Arabidopsis thaliana Cell differentiation, Rcd1-like protein (NOT9A)

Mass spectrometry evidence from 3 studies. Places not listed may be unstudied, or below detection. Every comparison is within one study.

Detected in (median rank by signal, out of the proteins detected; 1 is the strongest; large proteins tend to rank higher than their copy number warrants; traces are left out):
* seed [no. 2700 of 7800 (1 study)]

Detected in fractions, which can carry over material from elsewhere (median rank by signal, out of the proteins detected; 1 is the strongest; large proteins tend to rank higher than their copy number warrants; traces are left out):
* cell suspension culture, soluble fraction [no. 1400 of 6000 (1 study)]
* seed, polysomes [no. 1900 of 6400 (1 study)]

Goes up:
* imbibed (48 h) vs after-ripened seeds, monosomal fraction, in seeds of Arabidopsis thaliana accession Cvi-0: 3.1x (n=3)

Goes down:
* Cvi-0 vs Col-0, imbibed seeds, monosomal fraction, in seeds of Arabidopsis thaliana accession Cvi-0 vs seeds of Arabidopsis thaliana accession Col-0: 1.8x (n=3)